== Arabidopsis thaliana At2g21390 – Coatomer subunit alpha-2 ==

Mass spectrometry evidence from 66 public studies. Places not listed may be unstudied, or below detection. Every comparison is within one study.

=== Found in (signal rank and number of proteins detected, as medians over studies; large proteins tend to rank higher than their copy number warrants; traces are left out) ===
  leaf epidermis (Arabidopsis thaliana with Fusarium graminearum); no. 140 of 3600 (1 study)
  cell suspension culture; no. 320 of 4800 (1 study)
  whole plant; no. 340 of 4600 (5 studies, 200 to 5300)
  cultured cells; no. 440 of 3500 (3 studies, 170 to 2300)
  embryo; no. 410 of 1900 (1 study)
  root; no. 730 of 5700 (6 studies, 260 to 920)
  leaf epidermis; no. 620 of 3700 (1 study)
  shoot; no. 710 of 4400 (5 studies, 320 to 1400)
  mature pollen; no. 690 of 3700 (1 study)
  seed; no. 810 of 4600 (2 studies, 800 to 820)
  seedling; no. 790 of 4000 (17 studies, middle half 340 to 1400)
  leaf; no. 670 of 2600 (13 studies, middle half 510 to 990)
  dry seed; no. 860 of 2800 (1 study)
  rosette; no. 820 of 2500 (5 studies, 390 to 1500)
  seedling (Arabidopsis thaliana with Actinacidiphila cocklensis); no. 840 of 2400 (1 study)
  seedling (Arabidopsis thaliana with Actinacidiphila bryophytorum); no. 870 of 2400 (1 study)

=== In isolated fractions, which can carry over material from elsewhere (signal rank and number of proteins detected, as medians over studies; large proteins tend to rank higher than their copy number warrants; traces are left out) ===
  inflorescence, nuclei-enriched extract; no. 96 of 3200 (1 study)
  leaf nuclei, nuclear extract; no. 120 of 1600 (1 study)
  cotyledon, soluble fraction; no. 170 of 1800 (1 study)
  leaf, Golgi apparatus; no. 140 of 730 (1 study)
  cell suspension culture, soluble fraction; no. 500 of 6000 (1 study)
  seed, monosomes; no. 610 of 6300 (1 study)
  seed, polysomes; no. 650 of 5300 (1 study)
  chloroplasts; no. 540 of 3700 (1 study)
  root, plasma membrane; no. 720 of 4800 (1 study)
  leaf, thylakoid membranes; no. 610 of 2000 (1 study)

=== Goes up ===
  leaves of 28-day-old Arabidopsis thaliana plants; pNHP1 line vs wild type: 1.9x (n=3)
  leaves of 28-day-old Arabidopsis thaliana plants; pNHP2 line vs wild type: 1.8x (n=3)
  seeds of Arabidopsis thaliana accession Col-0; imbibed (48 h) vs freshly harvested seeds, polysomal fraction: 3.6x (n=3)
  seeds of Arabidopsis thaliana accession Cvi-0; imbibed (48 h) vs after-ripened seeds, monosomal fraction: 2.6x (n=3)

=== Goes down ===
  seeds of Arabidopsis thaliana Col-0; 72 h vs 48 h after imbibition: 1.7x (n=3)
  seeds of Arabidopsis thaliana accession Cvi-0 vs seeds of Arabidopsis thaliana accession Col-0; Cvi-0 vs Col-0, freshly harvested seeds, monosomal fraction: 6x (n=3)
  seeds of Arabidopsis thaliana accession Cvi-0 vs seeds of Arabidopsis thaliana accession Col-0; Cvi-0 vs Col-0, imbibed seeds, monosomal fraction: 12x (n=3)
  seeds of Arabidopsis thaliana accession Cvi-0 vs seeds of Arabidopsis thaliana accession Col-0; Cvi-0 vs Col-0, imbibed seeds, polysomal fraction: 3.5x (n=3)

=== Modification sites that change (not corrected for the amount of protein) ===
  K411 ubiquitination (K-ε-GG) (Q9SJT9): 10-day-old Arabidopsis thaliana seedlings; dexamethasone (10 µM, 6 h, VND7 induction) vs mock, in VND7-VP16-GR line: 1.6x higher (n=4)